# SRO7 – Lethal(2) giant larvae protein homolog SRO7 in Saccharomyces cerevisiae

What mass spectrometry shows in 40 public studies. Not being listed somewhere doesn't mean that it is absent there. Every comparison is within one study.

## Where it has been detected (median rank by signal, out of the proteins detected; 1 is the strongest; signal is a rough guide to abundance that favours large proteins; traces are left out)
cultured cells; #1700 of 3800 (32 studies, middle half 1300 to 2300)
meiotic cells; #1400 of 2600 (1 study)

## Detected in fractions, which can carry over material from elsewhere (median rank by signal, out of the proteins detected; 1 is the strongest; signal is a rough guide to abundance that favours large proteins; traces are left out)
cultured cells, crude membranes; #820 of 3500 (1 study)
cultured cells, chromatin; #1000 of 4000 (1 study)

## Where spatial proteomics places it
endoplasmic reticulum (UniProt gives cytoplasm and cell membrane); yeast cells

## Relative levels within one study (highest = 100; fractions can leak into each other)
fractions of cultured cells: crude membranes 100, whole 45, carbonate-washed membranes 45, ER membranes, Rtn1 immunoisolation 18

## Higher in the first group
exponentially growing Saccharomyces cerevisiae W303 cells in YEPD medium at 25 °C; ubc4 deletion vs wild type: 1.4× (n=3)
mitochondria isolated from Saccharomyces cerevisiae YPH499 cells; 37 °C vs 23 °C in wild type: 1.9× (n=4)

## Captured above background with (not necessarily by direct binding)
cytosol fraction of Saccharomyces cerevisiae enriched for sterol-binding proteins, captured with photoreactive clickable cholesterol; UV-crosslinked photoreactive cholesterol pull-down vs non-crosslinked control: 2.1× (n=4)

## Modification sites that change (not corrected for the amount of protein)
S49 phosphorylation (Q12038): Saccharomyces cerevisiae wild-type cells grown in synthetic dextrose complete medium; nitrogen starvation vs exponential growth, wild type: 1.6× lower (n=6)
S981 phosphorylation (Q12038): Saccharomyces cerevisiae BY4741 cells; starvation vs exponential growth: quantified only in Exponential (n=2)